Mus musculus Ubiquitin-conjugating enzyme E2 D3 (Ube2d3)

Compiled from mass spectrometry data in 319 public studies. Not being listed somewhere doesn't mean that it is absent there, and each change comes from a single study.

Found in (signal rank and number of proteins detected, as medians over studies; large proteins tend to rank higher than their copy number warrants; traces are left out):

germinal vesicle oocytes | #34 of 3800 (2 studies, 21 to 47)
late 1-cell embryo | #52 of 5200 (2 studies, 29 to 74)
late 2-cell embryo | #52 of 5200 (2 studies, 29 to 76)
morula | #57 of 2400 (4 studies, 42 to 72)
MII oocytes | #73 of 3800 (4 studies, 34 to 95)
8-cell embryo | #54 of 1900 (4 studies, 38 to 120)
4-cell embryo | #54 of 1700 (4 studies, 37 to 83)
2-cell embryo | #61 of 1800 (2 studies, 58 to 64)
metaphase II oocytes | #62 of 1600 (1 study)
1-cell embryo | #70 of 2000 (2 studies, 51 to 89)
mini-oocytes | #200 of 6000 (1 study)
oocytes | #110 of 1700 (5 studies, 15 to 500)
full-grown oocytes | #170 of 3200 (2 studies, 87 to 250)
blastocyst | #180 of 3100 (4 studies, 100 to 1400)
iKras PDAC cells | #250 of 5100 (1 study)
CD4+ T cells | #290 of 6600 (6 studies, 170 to 3300)
leukemia stem cells | #300 of 6100 (2 studies, 240 to 350)
Hepa 1-6 cells | #330 of 6100 (2 studies, 210 to 440)
activated splenocytes | #300 of 5000 (1 study)
embryo | #350 of 5400 (2 studies, 73 to 620)
pluripotent stem cells | #430 of 7000 (1 study)
spinal cord stem cell cultures | #460 of 7700 (1 study)
Pfa1 embryonic fibroblasts | #240 of 1900 (1 study)
head | #470 of 5800 (1 study)
blood myeloid cells | #480 of 6000 (1 study)
gastrocnemius muscle | #340 of 2900 (2 studies, 250 to 430)
Hoxb8-derived neutrophils | #430 of 3900 (1 study)
Hoxb8 progenitor cells | #480 of 4800 (1 study)
IMG microglial cells | #650 of 7700 (2 studies, 540 to 760)
neocortex | #550 of 5100 (1 study)
quadriceps muscle | #500 of 4200 (2 studies)
brainstem | #560 of 5000 (2 studies, 510 to 610)
mIMCD3 cells | #590 of 5400 (1 study)
stomach | #710 of 7700 (1 study)
primary neurons | #810 of 9200 (1 study)
spinal cord macrophages | #780 of 8400 (1 study)
spinal cord | #530 of 3500 (3 studies, 350 to 2500)
skin | #660 of 5100 (2 studies, 390 to 920)
skeletal muscle | #560 of 3700 (7 studies, 100 to 2200)
MEF cells | #670 of 5100 (1 study)
C2C12 myotubes | #580 of 3700 (2 studies, 240 to 920)
Ba/F3 cells | #720 of 5300 (2 studies, 580 to 860)
cultured microglia | #840 of 7000 (1 study)
CD8+ T cells | #830 of 6500 (9 studies, middle half 370 to 940)
ovary | #860 of 6900 (2 studies, 330 to 1400)
gastruloids | #760 of 5000 (1 study)
lung | #870 of 6600 (7 studies, 690 to 3100)
embryonic stem cells | #740 of 4800 (8 studies, middle half 640 to 910)
microglia | #870 of 6500 (6 studies, 440 to 1400)
retina | #720 of 4500 (8 studies, middle half 530 to 1200)
tear fluid | #400 of 1300 (2 studies, 360 to 450)
soleus muscle | #730 of 4200 (3 studies, 540 to 920)
tibialis anterior muscle | #620 of 3000 (1 study)
corpus callosum | #760 of 4500 (1 study)
hippocampal CA pyramidal cell layer | #710 of 3800 (1 study)
round spermatids | #980 of 7000 (1 study)
preCFU-E bone marrow progenitors | #780 of 4400 (1 study)
cerebellum | #780 of 4400 (4 studies, 530 to 1500)
dentate gyrus granule cell layer | #720 of 3700 (1 study)
visceral adipose tissue | #1100 of 8700 (1 study)
subcutaneous white adipose tissue | #1000 of 6900 (2 studies, 690 to 1300)
ileum | #980 of 6100 (1 study)
left ventricle | #890 of 4900 (3 studies, 810 to 1500)
proximal colon | #990 of 5900 (1 study)
immortalized macrophages | #920 of 4900 (1 study)
sciatic nerve | #1100 of 6400 (5 studies, 740 to 3000)
distal colon | #1000 of 6000 (1 study)
B cells | #940 of 4700 (2 studies, 680 to 1200)
renal proximal tubule cells | #630 of 2000 (1 study)
T-cell blasts | #900 of 4100 (1 study)
AML12 cells | #900 of 4100 (1 study)
AML cells | #1100 of 5600 (1 study)
spleen | #1100 of 6100 (9 studies, middle half 580 to 1200)
thymus | #880 of 3500 (1 study)
CLU177 cells | #970 of 4100 (1 study)
preosteoclasts | #1100 of 5600 (1 study)
preMegE bone marrow progenitors | #990 of 4200 (1 study)
colon | #890 of 3300 (10 studies, middle half 810 to 980)
spermatocytes | #1300 of 7000 (1 study)
Pfa1 cells | #1000 of 4100 (1 study)
NIH-3T3 cells | #1200 of 5700 (3 studies, 280 to 2400)
epididymal white adipose tissue | #1300 of 6100 (2 studies, 1200 to 1300)
neural stem cells | #1300 of 6500 (2 studies, 820 to 1800)
cortical thymic epithelial cells | #880 of 2900 (1 study)
embryonic fibroblasts | #1300 of 6500 (15 studies, middle half 620 to 1600)
cone photoreceptors | #560 of 1100 (1 study)
naive CD4+ T cells | #920 of 3100 (1 study)
striatum | #1500 of 7800 (3 studies, 1100 to 5000)
cerebral cortex | #1300 of 6300 (5 studies, 1000 to 4400)
Paneth cells | #1100 of 4600 (1 study)
Paneth cells (Mus musculus with Salmonella enterica) | #1200 of 4600 (1 study)
cortex | #1100 of 4200 (1 study)
bone marrow neutrophils | #1000 of 3400 (3 studies, 260 to 1500)
tenocytes | #1400 of 6200 (1 study)
rod photoreceptors | #580 of 1100 (1 study)
right atrium | #1300 of 5500 (1 study)
middle cerebral artery | #600 of 1100 (1 study)
LM3 cells | #1400 of 5800 (1 study)
synovial fluid | #810 of 2000 (1 study)
MH22a cells | #1500 of 6300 (1 study)
hypothalamus | #860 of 2200 (4 studies, 590 to 970)
spleen B cells | #1400 of 5400 (1 study)
blood basophils | #1100 of 3700 (1 study)
liver | #1300 of 5000 (36 studies, middle half 980 to 1900)
heart | #1100 of 3800 (14 studies, middle half 750 to 1800)
BMA3.1A7 cells | #1400 of 5500 (1 study)
cortical GFP-negative cells | #1100 of 3200 (1 study)
kidney medullary cells | #1200 of 4200 (1 study)
lineage-negative bone marrow cells | #1200 of 4000 (1 study)
reticulocytes | #850 of 2000 (1 study)
MPC3 cells | #970 of 2500 (1 study)
cecum | #1300 of 4200 (1 study)
right ventricle | #1200 of 3600 (2 studies, 1100 to 1300)
left atrium | #1500 of 5500 (1 study)
brown adipose tissue | #1500 of 5300 (3 studies, 1100 to 3500)
subcutaneous adipose tissue | #1600 of 6200 (2 studies, 1100 to 2200)
Th2 cells | #1700 of 7100 (1 study)
extensor digitorum longus muscle | #850 of 1600 (1 study)
small mesenteric artery | #690 of 1100 (1 study)
brain | #1500 of 5300 (17 studies, middle half 910 to 2600)
bone marrow inflammatory monocytes | #1700 of 6700 (1 study)
kidney | #1500 of 5200 (10 studies, middle half 1400 to 2400)
lens fiber cells | #1000 of 2300 (1 study)
GT1-7 cells | #1400 of 4200 (1 study)
cortical neurons | #1500 of 4900 (3 studies, 560 to 2400)
spinal cord neural stem cells | #1600 of 5400 (1 study)
lung tumor | #1700 of 5500 (1 study)
superior mesenteric artery | #1100 of 2400 (1 study)
Y1 cells | #1300 of 3400 (1 study)
peripheral nerve | #1200 of 2900 (1 study)
lung neutrophils | #1400 of 3800 (1 study)
Hoxb8-FL cells | #1200 of 2600 (1 study)
hippocampal graft (Homo sapiens with Mus musculus) | #2100 of 7600 (1 study)
immortalized bone marrow-derived macrophages | #1600 of 4400 (3 studies, 650 to 2500)
flexor digitorum brevis muscle | #1000 of 1700 (1 study)
thoracic aorta | #2300 of 7900 (1 study)
aorta | #1400 of 2800 (2 studies, 1100 to 1600)
RAW264.7 cells | #2000 of 5500 (2 studies, 1300 to 2700)
cardiomyocytes | #1700 of 3900 (2 studies, 890 to 2500)
bone marrow-derived macrophages | #2000 of 5100 (7 studies, 790 to 5100)
lymph node T cells | #2400 of 7000 (1 study)
cultured hippocampal neurons | #1900 of 4400 (1 study)
forepaw | #1700 of 3500 (1 study)
muscle | #1700 of 3500 (1 study)
hepatocytes | #2200 of 5500 (2 studies, 800 to 3600)
embryonic cerebral cortex | #2200 of 5300 (1 study)
back skin | #1800 of 3600 (1 study)
prefrontal cortex | #2400 of 5700 (2 studies, 1800 to 2900)
Th17 cells | #2200 of 4600 (2 studies, 950 to 3400)
pancreatic islets | #3100 of 8500 (2 studies, 2700 to 3500)
spermatogonia | #2900 of 7300 (1 study)
J774A.1 cells | #2700 of 5900 (1 study)
lung fibroblasts | #2900 of 7100 (1 study)
heart left ventricle | #2400 of 4600 (2 studies, 1400 to 3400)
frontal cortex | #2600 of 5400 (2 studies, 1700 to 3500)
muscle satellite cells | #1900 of 2700 (1 study)
gastric epithelial cells | #2400 of 4400 (1 study)
fibroblasts | #3200 of 7900 (1 study)
olfactory bulb | #2700 of 5200 (2 studies, 1400 to 4000)
intestinal crypts | #2400 of 4100 (1 study)
induced regulatory T cells | #2300 of 3800 (1 study)
dorsal root ganglion | #3600 of 8800 (2 studies, 1900 to 5300)
LLC cells | #3000 of 5500 (1 study)
colon epithelium (Mus musculus with Citrobacter rodentium) | #3200 of 6300 (1 study)
B16 cells | #3300 of 5600 (1 study)
colon epithelial cells | #3500 of 5800 (2 studies, 2400 to 4700)
embryo head | #4000 of 7400 (1 study)
cortical neurons (Mus musculus with West Nile virus) | #3300 of 4800 (1 study)
posterior presomitic mesoderm | #4500 of 7400 (1 study)
B16-F10 cells | #4700 of 7400 (1 study)
anterior presomitic mesoderm | #4900 of 7500 (1 study)
somites | #5000 of 7500 (1 study)

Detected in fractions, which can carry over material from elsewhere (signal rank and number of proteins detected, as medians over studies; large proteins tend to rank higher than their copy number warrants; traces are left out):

stem cells, chromatin | #170 of 4300 (1 study)
small intestinal epithelial cells, cytosol | #280 of 4900 (1 study)
mesothelial cells, cytosol | #280 of 4200 (1 study)
bone marrow, cytoplasm | #450 of 7300 (1 study)
lung, nuclear extract | #610 of 7400 (1 study)
kidney, nuclear extract | #700 of 7200 (1 study)
iKras PDAC cells, OOPS organic phase | #460 of 2600 (1 study)
hippocampus, soluble fraction | #360 of 1500 (1 study)
embryonic fibroblasts, cytoplasm | #450 of 2000 (1 study)
pancreatic cancer cells, culture medium | #540 of 2800 (1 study)
mesothelial cells, membranes | #820 of 6000 (1 study)
embryonic stem cells, chromatin | #990 of 7900 (1 study)
T-cell blasts, T-cell immunological synaptosomes | #840 of 3300 (1 study)
bone marrow, membranes | #1400 of 8500 (1 study)
T-cell blasts, exosomes | #870 of 3100 (1 study)
brain endothelial cells, extracellular vesicles | #1100 of 4900 (1 study)
small intestinal epithelial cells, membranes | #1300 of 6400 (1 study)
liver, nuclear extract | #1300 of 6500 (1 study)
liver, cytoplasm | #1500 of 6600 (1 study)
striatum, synaptosomes | #1700 of 7800 (1 study)

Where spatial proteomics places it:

cytoplasm | liver

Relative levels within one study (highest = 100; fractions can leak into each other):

8-cell embryo 100, germinal vesicle oocytes 95, 1-cell embryo 91, metaphase II oocytes 68, down to blastocyst 26
4-cell embryo 100, late 2-cell embryo 92, MII oocytes 84, late 1-cell embryo 80, down to blastocyst 25
dorsal spinal cord 100, sciatic nerve 64, dorsal root ganglion 59
fractions of 4T1 cells: blebbisomes 100, small extracellular vesicles 72, large extracellular vesicles 68, motile vesicles 32, down to 2800 g pellet 19

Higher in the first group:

B cells purified from lymph nodes of adult C57BL/6 mice; anti-CD40 + IL-4 (40 h) vs naive: 3.3-fold (n=3)
B cells purified from lymph nodes of adult C57BL/6 mice; anti-IgM + anti-CD40 + IL-4 (40 h) vs naive: 3.8-fold (n=3)
B cells purified from lymph nodes of adult C57BL/6 mice; anti-IgM + IL-4 (40 h) vs naive: 3.7-fold (n=3)
membrane fraction of bone marrow cells from INR leukemic mice cultured ex vivo; methyl beta-cyclodextrin (24 h) vs vehicle: 1.8-fold (n=3)
cerebellum of adult mice; insulin glargine vs vehicle, in Atm knockout: 9.7-fold (n=3)
immortalized bone-marrow-derived macrophages from mice; transfected Kdo2-lipid A (1 ng/mL, 24 h) vs untreated: 1.6-fold (n=3)
immortalized bone-marrow-derived macrophages from mice; Pam3CSK4 priming then transfected Kdo2-lipid A vs untreated: 2-fold (n=3)
immortalized bone-marrow-derived macrophages from mice; Pam3CSK4 priming then transfected lipid IVa vs untreated: 1.6-fold (n=3)
immortalized mouse macrophages (wild type); LPS (6 h) vs untreated: 1.6-fold (n=3)
immortalized mouse macrophages (wild type); LPS (24 h) vs untreated: 1.6-fold (n=3)
immortalized mouse macrophages with CRISPR MARCKS knockout; LPS (6 h) vs untreated, in MARCKS knockout cells: 1.6-fold (n=3)
immortalized mouse macrophages with CRISPR MARCKS knockout; LPS (24 h) vs untreated, in MARCKS knockout cells: 1.6-fold (n=3)
liver of male C57BL/6 mice; NPLC0393 vs no NPLC0393, both with CCl4: 2.2-fold (n=3)
quiescent primary lung fibroblasts from mice, grown to confluence in culture; 450 mOsm/l medium vs 350 mOsm/l control, both at 37 °C: 1.3-fold (n=2)
mouse NIH-3T3 fibroblasts; valinomycin with oleic acid vs valinomycin alone: quantified only in Valinomycin + oleic acid (n=3)
oocytes isolated from mouse ovaries; postnatal day 5 vs day 2: 6-fold (n=6)
oocytes isolated from mouse ovaries; postnatal day 10 vs day 5: 1.9-fold (n=6)
oocytes isolated from mouse ovaries; postnatal day 15 vs day 10: 1.6-fold (n=6)
serum-free conditioned medium of mouse RAW264.7 macrophage cells; DMXAA (4 h) vs DMSO: 18-fold (n=3)

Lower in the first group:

B cells purified from lymph nodes of adult C57BL/6 mice; anti-CD40 (40 h) vs naive: 17-fold (n=3)
biceps femoris muscle of young mice; voluntary wheel running vs sedentary, female mice at ZT16: 1.8-fold (n=3)
blastocysts from C57BL/6J female x PWK/PhJ male mice, cultured in vitro from 8-cell embryos vs full-grown oocytes of C57BL/6J female mice; blastocyst vs full-grown oocyte: 24-fold (n=2)
primary CD4+ T cells from mice transduced with an empty vector; CD3/CD28 activation for 48 h vs non-stimulated, empty vector: 2.1-fold (n=4)
EpCAM+ colonic epithelial cells sorted from distal colon of C57BL/6 mice; wild-type C. rodentium-attached cells (6 dpi) vs uninfected: 1.7-fold (n=3)
EpCAM+ colonic epithelial cells sorted from distal colon of C57BL/6 mice; CRM12 C. rodentium-attached cells (6 dpi) vs uninfected: 1.6-fold (n=3)
TRF2ts Trf2-/-;p53-/- mouse embryonic fibroblasts; Ube2d3 knockdown vs control shRNA, both after 3 h telomere uncapping at 37 °C: 3.1-fold (n=3)
mouse oocytes and pre-implantation embryos, zona pellucida removed; morula vs 8-cell embryo: 1.9-fold (n=2)
germinal vesicle oocytes of Padi6 mutant mice; Padi6 homozygous knockout vs Padi6 heterozygous: 3-fold (n=3)

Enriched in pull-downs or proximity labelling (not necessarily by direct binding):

acyl-biotin exchange pull-downs from immortalized mouse bone marrow-derived macrophages; hydroxylamine-treated vs no-hydroxylamine control, untreated cells: quantified only in untreated HA+ (n=3)

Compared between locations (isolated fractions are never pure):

extracellular vesicles from mouse 4T1 breast cancer cells; MoVes vs small EVs: 1.9-fold lower (n=3)
extracellular vesicles from mouse 4T1 breast cancer cells; MoVes vs large EVs: 2.3-fold lower (n=3)
FACS-sorted cells from mouse embryonic stem cell-derived gastruloids; BFP-positive vs reporter-negative cells: 1.7-fold higher (n=3)
FACS-sorted cells from mouse embryonic stem cell-derived gastruloids; GFP-positive vs reporter-negative cells: 2-fold higher (n=3)
FACS-sorted cells from mouse embryonic stem cell-derived gastruloids; RFP-positive vs reporter-negative cells: 1.6-fold higher (n=3)
Mus musculus nuclear extract; kidney vs liver, ZT4: 2.3-fold higher (n=3)
Mus musculus nuclear extract; kidney vs liver, ZT10: 1.6-fold lower (n=3)
Mus musculus; Lgr5-high cells vs Lgr5-low cells: 1.7-fold higher (n=12)